# Putative lipoprotein LpqE (lpqE) in Mycobacterium tuberculosis [P9WK63]

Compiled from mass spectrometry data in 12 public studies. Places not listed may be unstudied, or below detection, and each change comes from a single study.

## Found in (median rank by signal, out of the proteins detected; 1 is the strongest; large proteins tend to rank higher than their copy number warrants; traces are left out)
* cultured cells [no. 220 of 2000 (11 studies, middle half 190 to 390)]

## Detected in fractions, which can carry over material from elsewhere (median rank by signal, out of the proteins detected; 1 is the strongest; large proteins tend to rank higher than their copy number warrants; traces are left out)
* cultured cells, culture medium [no. 160 of 730 (1 study)]

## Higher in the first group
* culture filtrate of Mycobacterium tuberculosis clinical isolate S169 cultures | acid stress pH 4.5 vs pH 6.5 | 1.7-fold (n=3)

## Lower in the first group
* Mycobacterium tuberculosis H37Rv cultures in Sauton's medium | zinc-limited vs zinc-replete medium | 4.2-fold (n=3)